ANO1 Anoctamin-1 in Homo sapiens [Q5XXA6]

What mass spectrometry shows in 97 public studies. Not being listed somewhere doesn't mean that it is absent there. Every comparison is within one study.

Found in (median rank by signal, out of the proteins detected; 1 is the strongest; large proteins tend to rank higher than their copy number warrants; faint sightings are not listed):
• SNU-C5 cells (Homo sapiens with Escherichia coli) | no. 680 of 9100 (1 study)
• SNU-C5 cells | no. 680 of 8000 (1 study)
• HaCaT cells (Homo sapiens with Human alphaherpesvirus 1) | no. 780 of 5800 (1 study)
• mammary xenograft tumor (Homo sapiens with Mus musculus) | no. 1300 of 8100 (1 study)
• MRC-5 cells | no. 1400 of 5900 (1 study)
• MKN45 cells | no. 1100 of 2400 (1 study)
• MRC-5 cells (Homo sapiens with Simian adenovirus Y25 with Severe acute respiratory syndrome coronavirus 2) | no. 1800 of 5900 (1 study)
• HaCaT cells | no. 1900 of 7100 (4 studies, 740 to 6200)
• HPAC cells | no. 1900 of 6100 (1 study)
• SCC-25 cells | no. 1500 of 3300 (1 study)
• uterine fluid | no. 1300 of 2400 (1 study)
• SW480 cells | no. 2400 of 7900 (5 studies, 940 to 2900)
• cultured cancer cells | no. 2500 of 8300 (1 study)
• Capan-2 cells | no. 1600 of 3600 (2 studies, 1300 to 1900)
• thoracic aorta | no. 2300 of 6800 (1 study)
• SW1990 cells | no. 2300 of 7000 (1 study)
• pancreatic tumor | no. 2900 of 8200 (2 studies, 1900 to 3900)
• Ishikawa cells | no. 2700 of 6800 (1 study)
• bile duct | no. 2200 of 4600 (1 study)
• sperm | no. 2700 of 6800 (2 studies, 2400 to 3000)
• metastatic pancreatic ductal adenocarcinoma tumor | no. 2800 of 7000 (1 study)
• induced hepatocytes | no. 2600 of 5900 (1 study)
• OE33 cells | no. 2500 of 5500 (1 study)
• SW480 and SW620 cells | no. 2100 of 3700 (1 study)
• KM12 cells | no. 2800 of 6700 (1 study)
• hepatocytes | no. 2500 of 5100 (3 studies, 2200 to 3100)
• K029A cells | no. 2800 of 6300 (1 study)
• KM12C cells | no. 3000 of 6800 (1 study)
• HPAF-II cells | no. 2500 of 4900 (1 study)
• LS180 cells | no. 3800 of 11000 (1 study)
• colorectal cancer organoids | no. 2900 of 6200 (1 study)
• temporal artery | no. 2400 of 4200 (1 study)
• tear fluid | no. 2100 of 3000 (3 studies, 1200 to 2100)
• gastric cancer cell lines | no. 3300 of 7500 (1 study)
• BT-474 cells | no. 2800 of 5600 (1 study)
• MDA-MB-468 cells | no. 3400 of 8200 (2 studies, 2400 to 4500)
• AsPC-1 cells | no. 3100 of 6700 (1 study)
• occipital artery | no. 2500 of 4200 (1 study)
• SW620 cells | no. 3300 of 6800 (3 studies, 2400 to 4400)
• liver | no. 3000 of 5400 (8 studies, middle half 2700 to 3400)
• skin tumor | no. 3300 of 6500 (1 study)
• hepatocyte spheroids | no. 2500 of 3700 (1 study)
• A375 cells | no. 3700 of 7500 (2 studies, 3400 to 4000)
• A431 cells | no. 2900 of 4400 (1 study)
• SU.86.86 cells | no. 4000 of 7900 (1 study)
• HT-29 cells | no. 4100 of 8300 (4 studies, 1700 to 6800)
• HCT116 cells | no. 4100 of 8100 (8 studies, middle half 3300 to 4600)
• KM12L4a cells | no. 3500 of 5600 (1 study)
• T47D cells | no. 3500 of 5600 (1 study)
• EGI-1 cells | no. 3600 of 5800 (1 study)
• transplanted colon organoids | no. 3900 of 6700 (1 study)
• exocrine pancreas parenchyma | no. 3700 of 5900 (1 study)
• iPSC-derived cardiomyocytes | no. 3800 of 6000 (1 study)
• heart left ventricle | no. 3600 of 5500 (1 study)
• lentoid bodies | no. 4800 of 8700 (1 study)
• PC-3 cells | no. 4900 of 8300 (2 studies, 4100 to 5800)
• colon organoids | no. 4500 of 6800 (1 study)
• Huh7 cells | no. 5300 of 9000 (2 studies, 4600 to 6000)
• IMR-90 cells | no. 5200 of 7500 (1 study)
• TT cells | no. 5500 of 8100 (1 study)
• colorectal tumor | no. 6400 of 10000 (1 study)
• head and neck squamous cell carcinoma tumor | no. 6200 of 9200 (1 study)

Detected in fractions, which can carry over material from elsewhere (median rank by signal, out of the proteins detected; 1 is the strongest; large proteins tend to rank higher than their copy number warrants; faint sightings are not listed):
• HaCaT cells, cell surface | no. 29 of 1100 (1 study)
• SUP-B15 cells, cell surface | no. 220 of 2300 (1 study)
• MIA PaCa-2 cells, cell surface | no. 200 of 1300 (1 study)
• BxPC-3 cells, extracellular vesicles (Homo sapiens with Rattus norvegicus) | no. 240 of 960 (1 study)
• SW480 cells, extracellular vesicles | no. 320 of 1600 (2 studies, 170 to 470)
• PC-3 cells, membranes | no. 1200 of 4600 (1 study)

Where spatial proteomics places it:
• nucleus (UniProt gives apical cell membrane and presynapse) | NCI-H1975 cells

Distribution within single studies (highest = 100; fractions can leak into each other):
• pancreas cancer cell lines 100, stomach cancer cell lines 78, upper aerodigestive tract cancer cell lines 56, large intestine cancer cell lines 41, down to bone cancer cell lines 7
• stomach cancer cell lines 100, upper aerodigestive tract cancer cell lines 53, pleura cancer cell lines 40, prostate cancer cell lines 14
• HCC1954 cells 100, HCC1937 cells 55, HCC1187 cells 39, HCC1569 cells 26, down to LCC2 cells 15
• HCC1143 cells 100, HCC1419 cells 79, SUM149PT cells 71, HCC38 cells 33, down to CAL-51 cells 21
• MDA-MB-468 cells 100, HCC1599 cells 61, MDA-MB-453 cells 54, BT-549 cells 39, down to MDA-MB-231 cells 31
• SUP-B15 cells cell surface 100, TOM-1 cells cell surface 2
• COG-LL-355h cells 100, TMD5 cells 62, SUP-B15 cells 57, COG-LL-394h cells 47, down to CCRF-SB cells 3
• SU.86.86 cells 100, TT cells 36, KYSE-270 cells 31, COR-L24 cells 4
• HCT116 cells 100, U2OS cells 4, HEK293T cells 4, RPE1 cells 3
• HPAC cells 100, SW1990 cells 70, AsPC-1 cells 44, PANC-1 cells 14

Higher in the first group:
• extracellular vesicles isolated from human amniotic fluid; term vs second trimester gestation: 6.6x (n=6)
• induced hepatocytes differentiated from human iPSCs in culture vs human induced pluripotent stem cells; induced hepatocytes vs iPSCs, both control: quantified only in iHep control (n=5)
• human Ff-I01 iPSCs differentiated into hepatocyte-like cells in 2D culture; day 17 of differentiation vs day 0 iPSCs: 8.1x (n=2)
• human Ff-I01 iPSCs differentiated into hepatocyte-like cells in 2D culture; day 21 of differentiation vs day 0 iPSCs: 5.1x (n=3)
• human K029A melanoma cells; pitavastatin (24 h) vs DMSO, in BRAF-inhibitor resistant cells: 1.4x (n=3)
• human K029A melanoma cells; chronic BRAF-inhibitor resistant vs parental, both DMSO-treated: 9.6x (n=3)
• chronically BRAF-inhibitor adapted human K029A melanoma cells; pitavastatin (24 h) vs DMSO, in LacZ-expressing cells: 1.4x (n=3)
• human PC3 prostate cancer cells vs human RWPE-1 benign prostate epithelial cells; PC3 prostate cancer cells vs benign RWPE-1 cells, both in MEM: quantified only in PC3 (n=3)
• human SW1222 colorectal cancer cells; hypoxia vs normoxia, both at pH 6.4: 3.2x (n=3)
• human WI-38 fibroblast cells; aging vs control: 3.1x

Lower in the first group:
• human A431 epidermoid carcinoma cells; gefitinib (48 h) vs untreated, both with control siRNA: 1.6x (n=3)
• human A431 epidermoid carcinoma cells; gefitinib (48 h) vs untreated, both with BCL6 siRNA: 1.6x (n=3)
• cultured human cells; covalent PIN1 inhibitor CL41 vs DMSO: 1.5x (n=2)
• cultured human cells; covalent PIN1 inhibitor CL71 vs DMSO: 1.5x (n=2)
• human Huh7 cells; 10 µM DUBTAC A1 (48 h) vs DMSO: 1.8x (n=3)
• NP-40-insoluble fraction of human IMR90 lung fibroblasts; replicative senescent vs proliferative: 1.7x (n=4)
• NP-40-insoluble fraction of human IMR90 lung fibroblasts; replicative senescent vs proliferative, both ATP-supplemented: 1.8x (n=4)
• NP-40-soluble fraction of human IMR90 lung fibroblasts; replicative senescent vs proliferative: 1.6x (n=4)
• total lysate of human IMR90 lung fibroblasts; replicative senescent vs proliferative: 1.5x (n=4)
• proliferative early-passage human IMR90 lung fibroblasts; hydrogen peroxide (2 h, lysed 24 h later) vs untreated: 1.8x (n=3)
• infrarenal abdominal aorta tissue from human adults; aneurysm tissue without thrombus vs control aorta: quantified only in Control aorta (n=5)
• human Ff-I01 iPSCs differentiated into hepatocyte-like cells in 2D culture; day 4 of differentiation vs day 0 iPSCs: 2.9x (n=2)
• human Ff-I01 iPSCs differentiated into hepatocyte-like cells in 2D culture; day 7 of differentiation vs day 0 iPSCs: 2.7x (n=3)
• human Ff-I01 iPSCs differentiated into hepatocyte-like cells in 2D culture; day 9 of differentiation vs day 0 iPSCs: 2.7x (n=3)
• human K029A melanoma cells; pitavastatin plus GGPP vs pitavastatin alone, in BRAF-inhibitor resistant cells: 1.3x (n=3)
• human OE33 oesophageal adenocarcinoma cells; radioresistant OE33R vs parental radiosensitive OE33P: 2.7x (n=4)
• human PaTu-8902 pancreatic cancer cells; 5 uM brequinar (7 days) vs DMSO: 1.7x (n=3)

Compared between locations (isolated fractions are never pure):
• Homo sapiens; SCC-25 cells vs HSC-6 cells: quantified only in SCC-25 (n=3)
• human SW480 colorectal cancer cells; small extracellular vesicles vs cell lysate: 240x higher (n=3)
• human SW480 colorectal cancer cells; large extracellular vesicles vs cell lysate: 200x higher (n=3)
• human SW480 colorectal cancer cells; small membrane-bound remnants vs cell lysate: 51x higher (n=3)
• human SW620 colorectal cancer cells; small extracellular vesicles vs cell lysate: 390x higher (n=3)
• human SW620 colorectal cancer cells; large extracellular vesicles vs cell lysate: 240x higher (n=3)
• human SW620 colorectal cancer cells; small membrane-bound remnants vs cell lysate: 42x higher (n=3)

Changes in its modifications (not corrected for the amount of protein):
• S107 phosphorylation (Q5XXA6): human SW-480 colorectal adenocarcinoma cells; LB-100 (4 µM, 12 h) vs untreated: 1.8x higher (n=4)
• S974 phosphorylation (Q5XXA6): human 5637 bladder cancer cells; hypoxia and glucose deprivation vs normoxia and glucose-replete: 2.9x lower (n=3)
• T78 phosphorylation (Q5XXA6): human SW-480 colorectal adenocarcinoma cells; LB-100 (4 µM, 12 h) vs untreated: 1.9x higher (n=4)
• T9 phosphorylation (Q5XXA6): human HaCaT cells; 10% serum (10 min) vs untreated: 1.6x higher (n=4)